## TELO2-interacting protein 1 homolog (TTI1) in Homo sapiens (entries 1 to 205 of 410)

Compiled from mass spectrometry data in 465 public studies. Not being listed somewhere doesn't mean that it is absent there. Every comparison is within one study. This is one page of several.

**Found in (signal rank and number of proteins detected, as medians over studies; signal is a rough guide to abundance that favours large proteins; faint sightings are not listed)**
  PL-21 cells | rank 1200 of 5700 (1 study)
  giant cell tumor of bone cells | rank 1300 of 7000 (1 study)
  KG-1 cells | rank 1200 of 6000 (1 study)
  UM-UC-3 cells | rank 910 of 3100 (1 study)
  SCaBER cells | rank 1200 of 5400 (1 study)
  ME-1 cells | rank 1300 of 5800 (1 study)
  Kasumi-1 cells | rank 1400 of 5900 (1 study)
  SKM-1 cells | rank 1400 of 6000 (1 study)
  PLB-985 cells | rank 1400 of 5900 (1 study)
  SIG-M5 cells | rank 1400 of 5800 (1 study)
  EOL-1 cells | rank 1400 of 5900 (1 study)
  LM2 cells | rank 1600 of 7400 (1 study)
  NB4 cells | rank 1400 of 4900 (2 studies, 1200 to 1600)
  B-ALL cells | rank 870 of 1800 (1 study)
  hematopoietic stem cells | rank 1200 of 3500 (1 study)
  KG-1a cells | rank 1600 of 6000 (1 study)
  SD-1 cells | rank 1600 of 5700 (1 study)
  ML-2 cells | rank 1600 of 5800 (1 study)
  MM6 cells | rank 1600 of 5900 (1 study)
  SK-MEL-147 cells | rank 1900 of 8000 (1 study)
  HEL92.1.7 cells | rank 1700 of 5800 (1 study)
  LP-1 cells | rank 2000 of 8100 (1 study)
  SNU-423 cells | rank 1800 of 6600 (1 study)
  SET-2 cells | rank 1700 of 5900 (1 study)
  OCI-AML2 cells | rank 1700 of 6100 (1 study)
  osteosarcoma cells | rank 1900 of 7100 (1 study)
  RS4;11 cells | rank 1700 of 5800 (1 study)
  UT-7 cells | rank 1700 of 5900 (1 study)
  OCI-AML5 cells | rank 1800 of 5900 (1 study)
  LN-229 cells | rank 1200 of 2900 (1 study)
  BLM cells | rank 2100 of 7700 (1 study)
  VM-Cub-1 cells | rank 1200 of 2400 (1 study)
  SNU-C5 cells (Homo sapiens with Escherichia coli) | rank 2400 of 9100 (1 study)
  WM239A cells | rank 2100 of 7200 (1 study)
  OPM-2 cells | rank 2300 of 8100 (1 study)
  Flp-In 293 cells | rank 2200 of 7700 (1 study)
  NT2-D1 cells | rank 1800 of 4800 (1 study)
  iPS cells | rank 1600 of 3800 (4 studies, 1300 to 3700)
  Mono-Mac-6 cells | rank 2100 of 6000 (1 study)
  cultured breast cell line | rank 2200 of 6900 (1 study)
  glioma stem cells | rank 2300 of 7000 (3 studies, 2000 to 3000)
  JJN-3 cells | rank 2500 of 8400 (1 study)
  SNU-C5 cells | rank 2400 of 8000 (1 study)
  bone marrow mesenchymal stem cells | rank 2100 of 5500 (2 studies, 2000 to 2200)
  NALM-6 cells | rank 2600 of 8100 (1 study)
  RKO cells | rank 2300 of 6500 (6 studies, 1400 to 3100)
  D283 Med cells | rank 2900 of 9600 (1 study)
  A549 cells (Homo sapiens with Influenza B virus) | rank 2100 of 5300 (1 study)
  OVCAR-8 cells | rank 2300 of 6300 (2 studies, 2200 to 2400)
  A375 cells | rank 2300 of 6100 (11 studies, middle half 2000 to 2900)
  N/TERT keratinocytes | rank 2100 of 4700 (1 study)
  induced pluripotent stem cells | rank 2700 of 7700 (14 studies, middle half 2300 to 3500)
  TEX cells | rank 2500 of 6800 (1 study)
  K562 cells | rank 2500 of 6500 (18 studies, middle half 2100 to 3200)
  MOLM-13 cells | rank 2700 of 7600 (2 studies, 1600 to 3800)
  imBMEP-A cells | rank 1800 of 3500 (1 study)
  MEL202 R625G-DEG cells | rank 2700 of 7900 (1 study)
  RPE-1 cells | rank 2100 of 4600 (1 study)
  epithelial cells | rank 1700 of 2900 (1 study)
  HL-60 cells | rank 2400 of 5700 (3 studies, 1300 to 3100)
  ovarian clear cell carcinoma cells | rank 2400 of 6100 (1 study)
  hESC-derived organoids | rank 2600 of 7200 (1 study)
  low-grade serous ovarian cancer cells | rank 1800 of 3400 (1 study)
  OCI-Ly1 cells | rank 2800 of 7900 (1 study)
  lymphoma cell lines | rank 3000 of 9100 (1 study)
  SW1990 cells | rank 2700 of 7000 (1 study)
  osteoblasts | rank 2700 of 7100 (1 study)
  melanoma | rank 2800 of 7400 (2 studies, 2400 to 3200)
  soleus muscle | rank 2500 of 5800 (1 study)
  1321N1 cells | rank 3400 of 11000 (1 study)
  EGI-1 cells | rank 2500 of 5800 (1 study)
  MOLT-4 cells | rank 2400 of 5600 (2 studies, 2100 to 2800)
  NCI-H1975 cells | rank 2900 of 7900 (1 study)
  U1 cells (Homo sapiens with Human immunodeficiency virus 1) | rank 2700 of 6400 (1 study)
  NCI-H929 cells | rank 3100 of 8500 (1 study)
  prostate tumor orthograft (Homo sapiens with Mus musculus) | rank 1800 of 3000 (1 study)
  SK-MEL-2 cells | rank 2700 of 6600 (1 study)
  LS1034 cells | rank 3000 of 7900 (1 study)
  HEK293T cells (Homo sapiens with Severe acute respiratory syndrome coronavirus 2) | rank 2400 of 5200 (1 study)
  A549 cells (Homo sapiens with Human adenovirus C serotype 5) | rank 2600 of 5600 (1 study)
  92-1 cells | rank 1800 of 2900 (1 study)
  MDA-MB-231-LM2 cells | rank 2600 of 5600 (1 study)
  stem cell-derived cerebral organoids | rank 2500 of 5600 (1 study)
  U2OS cells | rank 2900 of 7000 (10 studies, middle half 2400 to 3600)
  RT-112 cells | rank 1700 of 2600 (1 study)
  NCI-H23 cells | rank 2500 of 5400 (2 studies, 1300 to 3800)
  cultured cancer cells | rank 3200 of 8300 (1 study)
  Jurkat cells | rank 2800 of 6700 (12 studies, middle half 2000 to 3300)
  MelJuSo cells | rank 2500 of 5000 (2 studies, 2200 to 2700)
  JeKo-1 cells | rank 2600 of 5500 (1 study)
  HMC3 cells | rank 3100 of 8100 (2 studies, 1700 to 4500)
  HCT116 cells | rank 2700 of 5900 (24 studies, middle half 2400 to 3000)
  SeAx cells | rank 2100 of 3500 (1 study)
  T cells | rank 2100 of 3600 (2 studies, 1600 to 2500)
  embryonic stem cells | rank 3100 of 8100 (4 studies, 2600 to 3800)
  H1299 cells | rank 3000 of 7300 (3 studies, 2000 to 3600)
  pancreatic stellate cells | rank 2300 of 4200 (1 study)
  Ewing sarcoma xenograft tumors (Homo sapiens with Mus musculus) | rank 2600 of 5600 (1 study)
  tumor pericytes | rank 2600 of 5600 (1 study)
  AML cells | rank 2700 of 5700 (1 study)
  SK-BR-3 cells | rank 2400 of 4400 (2 studies, 1800 to 2900)
  NCI-H1568 cells | rank 3000 of 7200 (1 study)
  HaCaT cells | rank 3300 of 8400 (3 studies, 3200 to 4400)
  HFFF2 cells (Homo sapiens with Human betaherpesvirus 5) | rank 2900 of 6800 (1 study)
  OE33 cells | rank 2700 of 5500 (1 study)
  UPMM3 cells | rank 2000 of 3200 (1 study)
  U-87 MG cells | rank 3200 of 7900 (2 studies, 3100 to 3300)
  H4 cells | rank 2600 of 5100 (1 study)
  neural stem cells | rank 3300 of 8400 (2 studies, 3000 to 3600)
  cervical squamous cell carcinoma cells | rank 2900 of 6300 (1 study)
  A549-ACE2 cells (Homo sapiens with Severe acute respiratory syndrome coronavirus 2) | rank 2800 of 6000 (2 studies, 2800 to 2900)
  H441 cells | rank 3200 of 7700 (2 studies, 3100 to 3400)
  Calu-3 cells (Homo sapiens with Severe acute respiratory syndrome coronavirus 2) | rank 3200 of 7400 (4 studies, 2500 to 3700)
  GAMG cells | rank 3200 of 7400 (1 study)
  head and neck squamous cell carcinoma tumor | rank 3500 of 9200 (1 study)
  VCaP cells | rank 3100 of 7100 (1 study)
  MFM223 and MDA-MB-231 cells | rank 3100 of 6900 (1 study)
  iPSC-derived midbrain progenitor cells | rank 3000 of 6700 (1 study)
  A549-ACE2 cells | rank 2900 of 6000 (2 studies, 2800 to 2900)
  MEG-01 cells | rank 3200 of 7400 (1 study)
  T24 cells | rank 3300 of 7700 (2 studies, 2500 to 4100)
  brain endothelial cells | rank 3500 of 8500 (1 study)
  iPSC-derived cardiomyocytes | rank 4000 of 11000 (1 study)
  PSN1 cells | rank 3600 of 8900 (1 study)
  NCI-H2030 cells | rank 2800 of 5600 (2 studies, 2200 to 3500)
  MAST109 cells | rank 3500 of 8700 (1 study)
  NCI-H660 cells | rank 3700 of 9500 (1 study)
  iPSC-derived cardiac cells | rank 3200 of 6800 (1 study)
  HAP1 cells | rank 3200 of 7100 (11 studies, middle half 2500 to 3900)
  HBEC3-KT cells | rank 2600 of 4600 (1 study)
  HEK293T cells | rank 3200 of 7100 (21 studies, middle half 2800 to 3700)
  GSC456 glioblastoma stem cells | rank 3200 of 7000 (1 study)
  NBL-S cells | rank 2400 of 3900 (1 study)
  A2780 cells | rank 3300 of 7300 (3 studies, 3100 to 3500)
  KM12 cells | rank 3200 of 6700 (1 study)
  A375R cells | rank 2900 of 5600 (1 study)
  U937 cells | rank 3100 of 6100 (4 studies, 2000 to 4100)
  kidney endothelial cells | rank 3600 of 8500 (1 study)
  SK-MEL-28 cells | rank 4100 of 11000 (1 study)
  SUM159PT cells | rank 3000 of 6000 (4 studies, 2500 to 4700)
  HUVEC-CS cells | rank 3000 of 5900 (1 study)
  A431 cells | rank 3500 of 8000 (2 studies, 2800 to 4300)
  WaGa cells (Homo sapiens with Merkel cell polyomavirus) | rank 2600 of 4200 (1 study)
  Caco-2 cells | rank 3300 of 6800 (3 studies, 3100 to 3800)
  KCNR cells | rank 3800 of 8700 (1 study)
  H460 cells | rank 3300 of 6500 (1 study)
  HCCLM3 cells | rank 3100 of 5800 (1 study)
  MM.1S cells | rank 3300 of 6800 (5 studies, 3000 to 4600)
  Mast97 cells | rank 3800 of 8700 (1 study)
  MNT-1 cells | rank 3100 of 5800 (2 studies, 1700 to 4500)
  A549-ACE2 cells (Homo sapiens with Severe acute respiratory syndrome-related coronavirus) | rank 3100 of 5700 (1 study)
  LS180 cells | rank 4200 of 11000 (1 study)
  Caco-2 cells (Homo sapiens with Severe acute respiratory syndrome coronavirus 2) | rank 3100 of 5900 (2 studies, 2900 to 3400)
  aortic endothelial cells | rank 3800 of 8600 (1 study)
  lung endothelial cells | rank 3800 of 8500 (1 study)
  A549 cells (Homo sapiens with Simian adenovirus Y25 with Severe acute respiratory syndrome coronavirus 2) | rank 3300 of 6400 (1 study)
  A549-hACE2 cells (Homo sapiens with Severe acute respiratory syndrome coronavirus 2) | rank 3400 of 6700 (1 study)
  Hep3B2.1-7 cells | rank 3300 of 6600 (1 study)
  OV81.2 cells | rank 3500 of 7200 (1 study)
  HMy2.C1R cells | rank 3600 of 7700 (1 study)
  MDA-MB-231 cells | rank 3300 of 6400 (11 studies, middle half 2500 to 3500)
  A549-hACE2 cells | rank 3400 of 6700 (1 study)
  A549 cells | rank 3500 of 6900 (21 studies, middle half 3000 to 4300)
  LX-2 cells | rank 3600 of 7300 (2 studies, 3300 to 3900)
  Calu-3 cells | rank 3600 of 7400 (2 studies)
  heart left ventricle | rank 3100 of 5500 (1 study)
  NIH:OVCAR-3 cells | rank 2900 of 4900 (1 study)
  OECM-1 cells | rank 3400 of 6700 (1 study)
  A1847 cells | rank 2800 of 4400 (1 study)
  PC-3 cells | rank 3600 of 7200 (6 studies, 2000 to 4400)
  MCF-7 cells | rank 3800 of 7900 (8 studies, middle half 3600 to 4100)
  ES-2 cells | rank 3000 of 4800 (1 study)
  HaCaT cells (Homo sapiens with Human alphaherpesvirus 1) | rank 3200 of 5800 (1 study)
  A673 cells | rank 3400 of 6300 (1 study)
  SH-SY5Y cells | rank 3700 of 7500 (11 studies, middle half 3300 to 4000)
  KBM-7 cells | rank 3700 of 7500 (1 study)
  blood outgrowth endothelial cells | rank 3900 of 8300 (1 study)
  Merkel cell carcinoma xenograft tumor (Homo sapiens with Mus musculus) | rank 4400 of 11000 (1 study)
  HT-1080 cells | rank 3900 of 8200 (3 studies, 2200 to 3900)
  foreskin fibroblasts | rank 4100 of 9000 (1 study)
  cardiac endothelial cells | rank 3900 of 8400 (1 study)
  DAOY cells | rank 3300 of 5900 (2 studies, 3300 to 3400)
  THP-1 cells | rank 3400 of 6100 (5 studies, 1400 to 4800)
  T-ALL cells | rank 3700 of 7500 (1 study)
  SW480 cells | rank 3700 of 7400 (6 studies, 2800 to 5000)
  C-28/I2 cells | rank 2700 of 3800 (1 study)
  Ramos cells | rank 3500 of 6700 (2 studies, 3100 to 4000)
  OCI-AML3 cells | rank 2800 of 4300 (3 studies, 1700 to 3000)
  Huh7 cells (Homo sapiens with MERS coronavirus) | rank 3600 of 6900 (1 study)
  RC-K8 cells | rank 3800 of 7800 (1 study)
  Ewing sarcoma cells | rank 3700 of 7300 (1 study)
  colorectal cancer organoids | rank 3400 of 6300 (2 studies, 3300 to 3600)
  iPSC-derived neurons | rank 3900 of 8200 (2 studies, 2700 to 5100)
  AC16 cells | rank 3500 of 6500 (2 studies, 3100 to 3900)
  IGROV1 cells | rank 3100 of 5200 (1 study)
  colon cancer cells | rank 3400 of 6100 (1 study)
  LM3 cells | rank 3200 of 5300 (1 study)
  neural progenitor cells | rank 3800 of 7500 (2 studies, 3100 to 4400)
  T47D cells | rank 3300 of 5900 (3 studies, 2800 to 4600)
  MIA PaCa-2 cells | rank 3600 of 6800 (5 studies, 2300 to 4700)
  H9 embryonic stem cells | rank 3000 of 4600 (1 study)
  JHOC-5 cells | rank 3600 of 6900 (2 studies, 3300 to 4000)
  LPS141 cells | rank 3600 of 6600 (1 study)
  trophectoderm-like cells | rank 4100 of 8600 (1 study)
  HT-29 cells | rank 4200 of 9100 (3 studies, 3500 to 4400)